TM9SF4 (Transmembrane 9 superfamily member), Sus scrofa

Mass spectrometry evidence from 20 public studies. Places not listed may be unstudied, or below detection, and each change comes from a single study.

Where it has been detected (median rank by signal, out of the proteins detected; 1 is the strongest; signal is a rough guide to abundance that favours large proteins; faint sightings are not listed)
* proximal colon  rank 400 of 3500 (1 study)
* anterior pituitary cells  rank 580 of 6400 (1 study)
* distal colon  rank 480 of 3200 (1 study)
* cecum  rank 580 of 3500 (1 study)
* pancreatic ductal organoids  rank 1000 of 8300 (1 study)
* granulosa cells  rank 840 of 3700 (2 studies, 730 to 950)
* pancreas  rank 1200 of 6500 (2 studies, 900 to 1400)
* pituitary gland  rank 1200 of 6400 (1 study)
* liver  rank 1200 of 5600 (1 study)
* duodenum  rank 1100 of 3500 (1 study)
* stomach pylorus  rank 1100 of 3000 (1 study)
* endometrium  rank 1500 of 5100 (1 study)
* jejunum (Sus scrofa domesticus with Porcine epidemic diarrhea virus)  rank 790 of 1300 (1 study)
* IPEC-J2 cells  rank 1000 of 2000 (1 study)
* stomach fundus  rank 1100 of 2400 (1 study)
* IPEC-J2 cells (Sus scrofa with Salmonella enterica)  rank 1200 of 2100 (1 study)
* oocytes  rank 1200 of 1700 (1 study)
* ileum  rank 1700 of 3300 (1 study)
* lung  rank 2000 of 4600 (1 study)
* jejunum  rank 1800 of 3500 (1 study)
* kidney  rank 1800 of 3300 (1 study)
* lung  rank 3000 of 6100 (1 study)
* longissimus dorsi muscle  rank 3300 of 5100 (1 study)
* right atrium  rank 3600 of 5200 (1 study)

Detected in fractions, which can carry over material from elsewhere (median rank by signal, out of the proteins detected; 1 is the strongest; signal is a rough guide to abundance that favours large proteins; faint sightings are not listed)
* gastric parietal cells, stimulation-associated vesicles  rank 24 of 2400 (1 study)
* gastric parietal cells, tubulovesicles  rank 240 of 2400 (1 study)

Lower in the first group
* backfat of Ningxiang barrow pigs; 360 days vs 60 days of age: 1.3-fold (n=3)
* longissimus dorsi muscle of large-body Lijiang pigs; 6 months vs 0 months old, large-body Lijiang pigs: 2-fold (n=3)